== COQ10A (Coenzyme Q-binding protein COQ10 homolog A, mitochondrial) in Homo sapiens ==

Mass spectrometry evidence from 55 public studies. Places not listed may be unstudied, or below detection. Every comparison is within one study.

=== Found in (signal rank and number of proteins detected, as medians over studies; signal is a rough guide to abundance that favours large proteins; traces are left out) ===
• soleus muscle  rank 640 of 4700 (2 studies, 580 to 710)
• skeletal muscle  rank 650 of 2300 (14 studies, middle half 430 to 830)
• heart  rank 980 of 4300 (2 studies, 720 to 1200)
• right ventricle myocardium  rank 850 of 2600 (1 study)
• heart left ventricle  rank 1300 of 5500 (3 studies, 870 to 2100)
• type 2 skeletal muscle fibers  rank 810 of 1900 (1 study)
• left ventricle myocardium  rank 1000 of 2700 (2 studies, 910 to 1100)
• skeletal muscle fibers  rank 910 of 2200 (7 studies, 210 to 1300)
• left ventricle  rank 1400 of 4700 (4 studies, 1200 to 1600)
• interventricular septum  rank 1500 of 5400 (1 study)
• type 1 skeletal muscle fibers  rank 910 of 1900 (1 study)
• myocardium  rank 1300 of 2800 (1 study)
• muscle-tendon tissue  rank 1400 of 3000 (1 study)
• left atrium  rank 2000 of 5300 (1 study)
• occipital artery  rank 2100 of 4200 (1 study)
• right atrium  rank 2600 of 5200 (2 studies, 2400 to 2800)
• prefrontal cortex  rank 3400 of 8500 (1 study)
• temporal cortex  rank 2900 of 5300 (1 study)
• kidney  rank 3300 of 6400 (1 study)
• right atrial appendage  rank 2600 of 3900 (1 study)
• NCI-H660 cells  rank 4100 of 9500 (1 study)
• liver  rank 4200 of 6200 (2 studies, 3700 to 4800)
• iPSC-derived neurons  rank 4800 of 7600 (2 studies, 4300 to 5300)
• cardiac organoids  rank 4500 of 6600 (1 study)
• glioma stem cells  rank 4700 of 7000 (1 study)
• induced neurons  rank 5200 of 7600 (1 study)

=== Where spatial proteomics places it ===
• cytosol, including cytoskeleton (UniProt gives mitochondrion)  HCC827 cells

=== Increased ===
• day 7 of neuronal induction vs undifferentiated iPSCs, in human iPSC-derived cells carrying doxycycline-inducible NGN2, cultured feeder-free: 2.9-fold (n=3)
• day 14 of neuronal induction vs undifferentiated iPSCs, in human iPSC-derived cells carrying doxycycline-inducible NGN2, cultured feeder-free: 2.6-fold (n=3)
• HSV-1 (MOI 1, 5 days) vs mock infection, in human iPSC-derived (KOLF2.1J) neurons differentiated for 21 days: 1.7-fold (n=3)

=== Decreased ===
• iPSC 201B7 vs parental dermal fibroblasts, in human induced pluripotent stem cells 201B7 vs human dermal fibroblasts HDF1388 in culture: quantified only in Fibroblasts (n=3)
• 10 µM TBBPA vs DMSO (8 days), in in vitro differentiated human SGBS adipocytes: 2.7-fold (n=4)
• 10 µM TCBPA vs DMSO (8 days), in in vitro differentiated human SGBS adipocytes: 1.5-fold (n=4)

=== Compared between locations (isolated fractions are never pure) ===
• MoVes vs small EVs, in extracellular vesicles from human MDA-MB-231 breast cancer cells: quantified only in MoVes (n=3)
• type II vs type I fibers, before training, in Homo sapiens skeletal muscle: 1.5-fold lower (n=12)